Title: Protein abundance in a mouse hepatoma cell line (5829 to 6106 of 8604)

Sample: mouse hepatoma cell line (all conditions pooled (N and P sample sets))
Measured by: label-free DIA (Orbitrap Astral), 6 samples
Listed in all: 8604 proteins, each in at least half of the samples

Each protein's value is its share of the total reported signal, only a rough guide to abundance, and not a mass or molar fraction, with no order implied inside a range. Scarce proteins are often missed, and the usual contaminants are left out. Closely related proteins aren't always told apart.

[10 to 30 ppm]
Aasdhppt (L-aminoadipate-semialdehyde dehydrogenase-phosphopantetheinyl transferase) [Q9CQF6]; Acad12 (Acyl-Coenzyme A dehydrogenase family, member 12) [D3Z7X0]; Acap2 (Arf-GAP with coiled-coil, ANK repeat and PH domain-containing protein 2) [Q6ZQK5]; Apba3 (Amyloid-beta A4 precursor protein-binding family A member 3) [O88888]; Arl14ep (ARL14 effector protein) [Q8BIX3]; Arl4c (ADP-ribosylation factor-like protein 4C) [P61208]; B3galt6 (Beta-1,3-galactosyltransferase 6) [Q91Z92]; Bag4 (BAG family molecular chaperone regulator 4) [Q8CI61]; Bltp1 (Bridge-like lipid transfer protein family member 1) [A2AAE1]; Brwd3 (Bromodomain and WD repeat-containing protein 3) [A2AHJ4]; Cep76 (Centrosomal protein of 76 kDa) [Q0VEJ0]; Chuk (Inhibitor of nuclear factor kappa-B kinase subunit alpha) [Q60680]; Cip2a (Protein CIP2A) [Q8BWY9].
Clcn4 (H(+)/Cl(-) exchange transporter 4) [Q61418]; Cln8 (Protein CLN8) [Q9QUK3]; Coa8 (Cytochrome c oxidase assembly factor 8) [Q9CQW7]; Cyp11a1 (Cholesterol side-chain cleavage enzyme, mitochondrial) [Q9QZ82]; Cyth1 (Cytohesin-1) [Q9QX11]; D030056L22Rik (RIKEN cDNA D030056L22 gene) [Q3U2A5]; Dcps (m7GpppX diphosphatase) [Q9DAR7]; Ddhd1 (Phospholipase DDHD1) [Q80YA3]; Dennd11 (DENN domain-containing protein 11) [Q3UHG7]; Dmwd (Dystrophia myotonica WD repeat-containing protein) [Q08274]; Dnajc24 (DnaJ homolog subfamily C member 24) [Q91ZF0]; env (Envelope polyprotein) [A0A345IT93]; Ero1b (ERO1-like protein beta) [Q8R2E9].
Fam20a (Pseudokinase FAM20A) [Q8CID3]; Fbxo3 (F-box only protein 3) [Q9DC63]; Fbxo42 (F-box only protein 42) [Q6PDJ6]; Fkbpl (FK506-binding protein-like) [O35450]; Fmn1 (Formin-1) [Q05860]; Fsaf1 (40S small subunit processome assembly factor 1) [Q8CIL4]; Gmnn (Geminin) [O88513]; Gmppb (Mannose-1-phosphate guanylyltransferase catalytic subunit beta) [Q8BTZ7]; Gpatch2 (G patch domain-containing protein 2) [Q7TQC7]; Gpc3 (Glypican-3) [Q8CFZ4]; Haus3 (HAUS augmin-like complex subunit 3) [Q8QZX2]; Hdac7 (Histone deacetylase 7) [Q8C2B3]; Herc1 (HECT and RLD domain containing E3 ubiquitin protein ligase family member 1) [E9PZP8].
Hid1 (Protein HID1) [Q8R1F6]; Hycc1 (Hyccin) [Q6P9N1]; Ice1 (Little elongation complex subunit 1) [E9Q286]; Ifih1 (Interferon-induced helicase C domain-containing protein 1) [Q8R5F7]; Il10rb (Interleukin-10 receptor subunit beta) [Q61190]; Ino80d (INO80 complex subunit D) [Q66JY2]; Itgb7 (Integrin beta-7) [P26011]; Kctd3 (BTB/POZ domain-containing protein KCTD3) [Q8BFX3]; Klf12 (Krueppel-like factor 12) [O35738]; Knstrn (Small kinetochore-associated protein) [Q9D9Z1]; Lamtor5 (Ragulator complex protein LAMTOR5) [Q9D1L9]; Limd1 (LIM domain-containing protein 1) [Q9QXD8]; Lin52 (Protein lin-52 homolog) [Q8CD94].
Map2k7 (Dual specificity mitogen-activated protein kinase kinase 7) [Q8CE90]; Med22 (Mediator of RNA polymerase II transcription subunit 22) [Q62276]; Mettl9 (Protein-L-histidine N-pros-methyltransferase) [Q9EPL4]; Micall1 (MICAL-like protein 1) [Q8BGT6]; Mkln1 (Muskelin) [O89050]; Mmgt2 (Membrane magnesium transporter 2) [Q8R3L0]; Mob1b/Mob1a (MOB kinase activator 1B) [Q8BPB0]; Mpnd (MPN domain-containing protein) [Q3TV65]; Mrgbp (MRG/MORF4L-binding protein) [Q9DAT2]; Mrpl30 (Large ribosomal subunit protein uL30m) [Q9D7N6]; Mt2 (Metallothionein-2) [P02798]; Mtmr6 (Phosphatidylinositol-3,5-bisphosphate 3-phosphatase MTMR6) [Q8VE11]; Myl12a (Myosin, light chain 12A, regulatory, non-sarcomeric) [Q6ZWQ9].
Nr2f2 (COUP transcription factor 2) [P43135]; Nsl1 (Kinetochore-associated protein NSL1 homolog) [Q8K305]; Nub1 (NEDD8 ultimate buster 1) [P54729]; Nudt1 (Oxidized purine nucleoside triphosphate hydrolase) [P53368]; Nufip1 (FMR1-interacting protein NUFIP1) [Q9QXX8]; Oma1 (Metalloendopeptidase OMA1, mitochondrial) [Q9D8H7]; Onecut2 (One cut domain family member 2) [Q6XBJ3]; Pacc1 (Proton-activated chloride channel) [Q9D771]; Pdcd2 (Programmed cell death protein 2) [P46718]; Pdxk (Pyridoxal kinase) [Q8K183]; Pex2 (Peroxisome biogenesis factor 2) [P55098]; Phlda1 (Pleckstrin homology-like domain family A member 1) [Q62392]; Pla1a (Phospholipase A1 member A) [Q8VI78].
Plat (Tissue-type plasminogen activator) [P11214]; Plekho2 (Pleckstrin homology domain-containing family O member 2) [Q8K124]; Polr2m (DNA-directed RNA polymerase II subunit GRINL1A) [Q6P6I6]; Prkce (Protein kinase C epsilon type) [P16054]; Prorsd1 (Prolyl-tRNA synthetase associated domain-containing protein 1) [Q9D820]; Psen1 (Presenilin-1) [P49769]; Rab30 (Ras-related protein Rab-30) [Q923S9]; Ralgps2 (Ras-specific guanine nucleotide-releasing factor RalGPS2) [Q9ERD6]; Rgs3 (Regulator of G-protein signaling 3) [Q9DC04]; Rnf149 (E3 ubiquitin-protein ligase RNF149) [Q3U2C5]; Sirt1 (NAD-dependent protein deacetylase sirtuin-1) [Q923E4]; Slc25a14 (Brain mitochondrial carrier protein 1) [Q9Z2B2]; Slc38a10 (Solute carrier family 38 member 10) [Q5I012].
Slc41a1 (Solute carrier family 41 member 1) [Q8BJA2]; Slc7a11 (Cystine/glutamate transporter) [Q9WTR6]; Smg8 (Nonsense-mediated mRNA decay factor SMG8) [Q8VE18]; Tceal9 (Transcription elongation factor A protein-like 9) [Q9DD24]; Tdp2 (Tyrosyl-DNA phosphodiesterase 2) [Q9JJX7]; Tdrd7 (Tudor domain-containing protein 7) [Q8K1H1]; Tk2 (Thymidine kinase 2, mitochondrial) [Q9R088]; Tmtc4 (Protein O-mannosyl-transferase TMTC4) [Q8BG19]; Tsen54 (tRNA-splicing endonuclease subunit Sen54) [Q8C2A2]; Tspan4 (Tetraspanin-4) [Q9DCK3]; Ube2j2 (Ubiquitin-conjugating enzyme E2 J2) [Q6P073]; Usp18 (Ubl carboxyl-terminal hydrolase 18) [Q9WTV6]; Usp31 (ubiquitinyl hydrolase 1) [E9Q6Y8].
Wdr45 (WD repeat domain phosphoinositide-interacting protein 4) [Q91VM3]; Zbtb40 (Zinc finger and BTB domain containing 40) [Q6PCS8]; Zfand1 (AN1-type zinc finger protein 1) [Q8BFR6]; Zfp36l1 (mRNA decay activator protein ZFP36L1) [P23950]; Znf654 (Zinc finger protein 654) [Q9DAU9].

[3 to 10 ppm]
2410004B18Rik (RIKEN cDNA 2410004B18 gene) [A0A087WQ28]; Abca8b (ABC-type organic anion transporter ABCA8B) [Q8K440]; Abhd17b (Alpha/beta hydrolase domain-containing protein 17B) [Q7M759]; Acot1 (Acyl-coenzyme A thioesterase 1) [O55137]; Acss2 (Acetyl-coenzyme A synthetase, cytoplasmic) [Q9QXG4]; Alg1 (Chitobiosyldiphosphodolichol beta-mannosyltransferase) [Q921Q3]; Arhgap9 (Rho GTPase-activating protein 9) [Q3TIR9]; Arhgef10 (Rho guanine nucleotide exchange factor 10) [Q8C033]; Atp9a (Probable phospholipid-transporting ATPase IIA) [O70228]; Blzf1 (Golgin-45) [Q8R2X8]; Bmal1 (Basic helix-loop-helix ARNT-like protein 1) [Q9WTL8]; Bmi1 (Polycomb complex protein BMI-1) [P25916]; Bnip3l (BCL2/adenovirus E1B 19 kDa protein-interacting protein 3-like) [Q9Z2F7]; Braf (Serine/threonine-protein kinase B-raf) [P28028]; Brap (BRCA1-associated protein) [Q99MP8]; Brms1 (Breast cancer metastasis-suppressor 1 homolog) [Q99N20]; C9orf72 (Guanine nucleotide exchange factor C9orf72 homolog) [Q6DFW0]; Ccdc91 (Coiled-coil domain-containing protein 91) [Q9D8L5]; Ccnq (Cyclin-Q) [Q8QZR8]; Ccny (Cyclin-Y) [Q8BGU5]; Cd68 (Macrosialin) [P31996]; Cep135 (Centrosomal protein of 135 kDa) [Q6P5D4]; Cep43 (Centrosomal protein 43) [Q66JX5]; Cers6 (Ceramide synthase 6) [Q8C172]; Chmp4c (Charged multivesicular body protein 4c) [Q9D7F7]; Chsy1 (Chondroitin sulfate synthase 1) [Q6ZQ11]; Clec16a (Protein CLEC16A) [Q80U30].
Cmc4 (Cx9C motif-containing protein 4) [Q61908]; Coq10a (Coenzyme Q10A) [A0A1W2P7G5]; Coq10b (Coenzyme Q-binding protein COQ10 homolog B, mitochondrial) [Q3THF9]; Ctdsp2 (Carboxy-terminal domain RNA polymerase II polypeptide A small phosphatase 2) [Q8BX07]; Cuedc2 (CUE domain-containing protein 2) [Q9CXX9]; Custos (Protein CUSTOS) [Q3UY34]; Daxx (Death domain-associated protein 6) [O35613]; Dhdh (Trans-1,2-dihydrobenzene-1,2-diol dehydrogenase) [Q9DBB8]; Dicer1 (Endoribonuclease Dicer) [Q8R418]; Dip2a (Disco-interacting protein 2 homolog A) [Q8BWT5]; Dock6 (Dedicator of cytokinesis protein 6) [Q8VDR9]; Dock9 (Dedicator of cytokinesis protein 9) [Q8BIK4]; Dpagt1 (UDP-N-acetylglucosamine--dolichyl-phosphate N-acetylglucosaminephosphotransferase) [P42867]; Dtx3 (Probable E3 ubiquitin-protein ligase DTX3) [Q80V91]; Egln1 (Egl nine homolog 1) [Q91YE3]; Elf3 (ETS-related transcription factor Elf-3) [Q3UPW2]; Elovl5 (Very long chain fatty acid elongase 5) [Q8BHI7]; Erlin1 (Erlin-1) [Q91X78]; Ets1 (Protein C-ets-1) [P27577]; Fam114a1 (Protein Noxp20) [Q9D281]; Fam20c (Extracellular serine/threonine protein kinase FAM20C) [Q5MJS3]; Fbxl6 (F-box/LRR-repeat protein 6) [Q9QXW0]; Fez2 (Fasciculation and elongation protein zeta-2) [Q6TYB5]; Fzd5 (Frizzled-5) [Q9EQD0]; Galnt18 (Polypeptide N-acetylgalactosaminyltransferase 18) [Q8K1B9]; Gata4 (Transcription factor GATA-4) [Q08369]; Gdpd5 (Glycerophosphodiester phosphodiesterase domain-containing protein 5) [Q640M6].
Gm14325 (Predicted gene 14325) [A0A087WRL6]; Gon4l (GON-4-like protein) [Q9DB00]; Gramd2b (GRAM domain-containing protein 2B) [Q6PEM6]; Haus5 (HAUS augmin-like complex subunit 5) [Q9D786]; Hexim2 (Protein HEXIM2) [Q3TVI4]; Hps5 (BLOC-2 complex member HPS5) [P59438]; Hs3st1 (Heparan sulfate glucosamine 3-O-sulfotransferase 1) [O35310]; Htt (Huntingtin) [P42859]; Hyal2 (Hyaluronidase-2) [O35632]; Hypk (Huntingtin-interacting protein K) [Q9CR41]; Igsf11 (Immunoglobulin superfamily member 11) [P0C673]; Ing2 (Inhibitor of growth protein 2) [Q9ESK4]; Irf3 (Interferon regulatory factor 3) [P70671]; Itpkc (Inositol-trisphosphate 3-kinase C) [Q7TS72]; Itpripl2 (Inositol 1,4,5-trisphosphate receptor-interacting protein-like 2) [Q3UV16]; Kbtbd4 (Kelch repeat and BTB domain-containing protein 4) [Q8R179]; Kidins220 (Kinase D-interacting substrate 220) [A0A1Y7VMH7]; Kmt5b (Histone-lysine N-methyltransferase KMT5B) [Q3U8K7]; Leng8 (Leukocyte receptor cluster member 8 homolog) [Q8CBY3]; Lrif1 (Ligand-dependent nuclear receptor-interacting factor 1) [Q8CDD9]; Madd (MAP kinase-activating death domain protein) [Q80U28]; Mafb (Transcription factor MafB) [P54841]; Malt1 (Mucosa-associated lymphoid tissue lymphoma translocation protein 1 homolog) [Q2TBA3]; Mcoln1 (Mucolipin-1) [Q99J21]; Mdfic (MyoD family inhibitor domain-containing protein) [Q8BX65]; Mfsd8 (Major facilitator superfamily domain-containing protein 8) [Q8BH31]; Mid1ip1 (Mid1-interacting protein 1) [Q9CQ20].
Mif4gd (MIF4G domain-containing protein) [Q3UBZ5]; Mlh3 (MutL homolog 3) [A0A1Y7VMP7]; Mpg (DNA-3-methyladenine glycosylase) [Q04841]; Mtg2 (Mitochondrial ribosome associated GTPase 2) [A2AFK4]; Myl10 (Myosin, light chain 10, regulatory) [A0A0G2JDZ4]; Naf1 (H/ACA ribonucleoprotein complex non-core subunit NAF1) [Q3UMQ8]; Ncapg2 (Condensin-2 complex subunit G2) [Q6DFV1]; Neurl4 (Neuralized-like protein 4) [Q5NCX5]; Nfe2l2 (Nuclear factor erythroid 2-related factor 2) [Q60795]; Nfix (Nuclear factor 1 X-type) [P70257]; Nrbf2 (Nuclear receptor-binding factor 2) [Q8VCQ3]; Nucks1 (Nuclear ubiquitous casein and cyclin-dependent kinase substrate 1) [Q80XU3]; Ofd1 (Centriole and centriolar satellite protein OFD1) [Q80Z25]; Orai2 (Protein orai-2) [Q8BH10]; Osbpl3 (Oxysterol-binding protein-related protein 3) [Q9DBS9]; Pcgf6 (Polycomb group RING finger protein 6) [Q99NA9]; Pcmtd2 (Protein-L-isoaspartate O-methyltransferase domain-containing protein 2) [Q8BHD8]; Pdss1 (All trans-polyprenyl-diphosphate synthase PDSS1) [Q33DR2]; Pex3 (Peroxisomal biogenesis factor 3) [Q9QXY9]; Pgm2l1 (Glucose 1,6-bisphosphate synthase) [Q8CAA7]; Plaur (Urokinase plasminogen activator surface receptor) [P35456]; Pld2 (Phospholipase D2) [P97813]; Plxna2 (Plexin-A2) [P70207]; Pmf1 (Polyamine-modulated factor 1) [Q9CPV5]; Pnpo (Pyridoxine-5'-phosphate oxidase) [Q91XF0]; Poc5 (Centrosomal protein POC5) [Q9DBS8]; Ppm1l (Protein phosphatase 1L) [Q8BHN0].
Prickle1 (Prickle-like protein 1) [Q3U5C7]; Prkd3 (Serine/threonine-protein kinase D3) [Q8K1Y2]; Prmt5 (Protein arginine N-methyltransferase 5) [Q8CIG8]; Qser1 (Glutamine and serine-rich protein 1) [A0A338P6K9]; R3hcc1l (Coiled-coil domain-containing protein R3HCC1L) [Q8BJM3]; Rassf8 (Ras association domain-containing protein 8) [Q8CJ96]; Rbck1 (RanBP-type and C3HC4-type zinc finger-containing protein 1) [Q9WUB0]; Rbsn (Rabenosyn-5) [Q80Y56]; Recql (ATP-dependent DNA helicase Q1) [Q9Z129]; Reep1 (Receptor expression-enhancing protein 1) [Q8BGH4]; Rev1 (DNA repair protein REV1) [Q920Q2]; Rnaseh2c (Ribonuclease H2 subunit C) [Q9CQ18]; Rnf139 (E3 ubiquitin-protein ligase RNF139) [Q7TMV1]; Rnf167 (E3 ubiquitin-protein ligase RNF167) [Q91XF4]; Rnf31 (E3 ubiquitin-protein ligase RNF31) [Q924T7]; Samd8 (Sphingomyelin synthase-related protein 1) [Q9DA37]; Sapcd2 (Suppressor APC domain-containing protein 2) [Q9D818]; Sbf2 (Myotubularin-related protein 13) [E9PXF8]; Selenos (Selenoprotein S) [Q9BCZ4]; Setd5 (Histone-lysine N-methyltransferase SETD5) [Q5XJV7]; Sipa1l1 (Signal-induced proliferation-associated 1-like protein 1) [Q8C0T5]; Slc12a6 (Solute carrier family 12 member 6) [Q924N4]; Slc25a44 (Solute carrier family 25 member 44) [Q8BGF9]; Slc35c1 (GDP-fucose transporter 1) [Q8BLX4]; Slc4a11 (Solute carrier family 4 member 11) [A2AJN7]; Slco2a1 (Solute carrier organic anion transporter family member 2A1) [Q9EPT5]; Snrnp48 (U11/U12 small nuclear ribonucleoprotein 48 kDa protein) [Q9D361].
Sos1 (Son of sevenless homolog 1) [Q62245]; Srebf1 (Sterol regulatory element-binding protein 1) [Q9WTN3]; Ssh1 (Protein phosphatase Slingshot homolog 1) [Q76I79]; Syde1 (Rho GTPase-activating protein SYDE1) [Q9DBZ9]; Tada2a (Transcriptional adapter 2-alpha) [Q8CHV6]; Tap2 (Antigen peptide transporter 2) [P36371]; Tbc1d8b (TBC1 domain family member 8B) [A3KGB4]; Thap12 (52 kDa repressor of the inhibitor of the protein kinase) [Q9CUX1]; Tinf2 (TERF1-interacting nuclear factor 2) [Q9QXG9]; Tle5 (TLE family member 5) [P63002]; Tlk1 (Serine/threonine-protein kinase tousled-like 1) [Q8C0V0]; Tmbim6 (Bax inhibitor 1) [Q9D2C7]; Tmed3 (Transmembrane emp24 domain-containing protein 3) [Q78IS1]; Tmem18 (Transmembrane protein 18) [Q3TUD9]; Tmem185b (Transmembrane protein 185B) [Q8R3R5]; Tmem87b (Transmembrane protein 87B) [Q8BKU8]; Tmem9b (Transmembrane protein 9B) [Q9JJR8]; Tprn (Taperin) [A2AI08]; Trim12a (Tripartite motif-containing protein 12A) [Q99PQ1]; Trim41 (E3 ubiquitin-protein ligase TRIM41) [Q5NCC3]; Trpm7 (Transient receptor potential cation channel subfamily M member 7) [Q923J1]; Tyk2 (Non-receptor tyrosine-protein kinase TYK2) [Q9R117]; Ubac1 (Ubiquitin-associated domain-containing protein 1) [Q8VDI7]; Ubr7 (Putative E3 ubiquitin-protein ligase UBR7) [Q8BU04]; Vps26c (Vacuolar protein sorting-associated protein 26C) [O35075]; Wdr24 (GATOR2 complex protein WDR24) [Q8CFJ9]; Wdr81 (WD repeat-containing protein 81) [Q5ND34].
Xdh (Xanthine dehydrogenase/oxidase) [Q00519]; Zdhhc21 (Palmitoyltransferase ZDHHC21) [Q9D270]; Zeb1 (Zinc finger E-box-binding homeobox 1) [Q64318]; Zfx (Zinc finger X-chromosomal protein) [P17012]; Znf263 (Zinc finger protein 263) [Q8CF60]; Znhit3 (Zinc finger HIT domain-containing protein 3) [Q9CQK1]; Zwilch (Protein zwilch homolog) [Q8R060].